Cecal amino acids and amines in gastric-bypass rats with or without an oral antibiotic cocktail

Male Wistar IGS rats underwent Roux-en-Y gastric bypass (RYGB), a surgery that reroutes food past most of the stomach and upper small intestine, and were then fed a choice of standard chow and high-fat diet. From four weeks after surgery, some received ampicillin, vancomycin, neomycin and metronidazole in their drinking water to deplete the gut microbiota, while others received no antibiotics. Cecum samples were measured with a targeted kit for amino acids and biogenic amines.

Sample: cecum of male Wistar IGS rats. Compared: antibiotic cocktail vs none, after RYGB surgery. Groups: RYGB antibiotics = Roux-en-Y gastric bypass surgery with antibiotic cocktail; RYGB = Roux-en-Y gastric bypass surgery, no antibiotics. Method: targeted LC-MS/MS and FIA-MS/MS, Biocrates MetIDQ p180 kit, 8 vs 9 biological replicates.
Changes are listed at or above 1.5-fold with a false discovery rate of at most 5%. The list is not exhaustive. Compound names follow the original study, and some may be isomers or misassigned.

Of 38 compounds compared, 1 was higher and none lower in “RYGB antibiotics” than in “RYGB”.

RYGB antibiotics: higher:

| compound | fold |
| --- | --- |
| Putrescine | 14-fold |

Putrescine, a polyamine made by both gut bacteria and host cells through ornithine decarboxylation, is higher in the antibiotic-treated bypass rats. Non-operated lean or obese rats given the same antibiotics did not show this rise, so the effect appears specific to the bypass setting.